Title: HNRNPA0 (Heterogeneous nuclear ribonucleoprotein A0) in Bos taurus

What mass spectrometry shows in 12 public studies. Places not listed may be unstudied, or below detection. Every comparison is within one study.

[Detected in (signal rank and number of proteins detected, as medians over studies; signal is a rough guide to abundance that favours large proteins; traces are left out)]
* myoblasts  no. 340 of 4800 (1 study)
* testis  no. 410 of 4400 (1 study)
* MDBK cells  no. 430 of 3100 (1 study)
* MDBK cells (Bos taurus with Caprine alphaherpesvirus 1)  no. 450 of 3100 (1 study)
* anterior pituitary  no. 530 of 3800 (1 study)
* corpus luteum  no. 620 of 1700 (1 study)
* cumulus cells  no. 960 of 2100 (1 study)
* blastocyst  no. 940 of 2000 (1 study)
* granulosa cells  no. 1500 of 4100 (1 study)
* rumen epithelium  no. 1300 of 3000 (1 study)
* kidney  no. 3100 of 5200 (1 study)
* arcuate nucleus  no. 3000 of 4300 (1 study)

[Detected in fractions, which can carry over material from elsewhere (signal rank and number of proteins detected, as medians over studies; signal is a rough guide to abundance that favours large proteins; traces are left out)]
* endometrium, decellularized extracellular matrix  no. 350 of 1900 (1 study)
* ovarian cortex, decellularized extracellular matrix  no. 370 of 1900 (1 study)
* ovarian medulla, decellularized extracellular matrix  no. 570 of 2200 (1 study)
* oviduct, decellularized extracellular matrix  no. 610 of 2500 (1 study)

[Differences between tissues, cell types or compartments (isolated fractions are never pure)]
* ovarian cortex vs ovarian medulla [Bos taurus decellularized extracellular matrix]: 1.6× higher (n=10)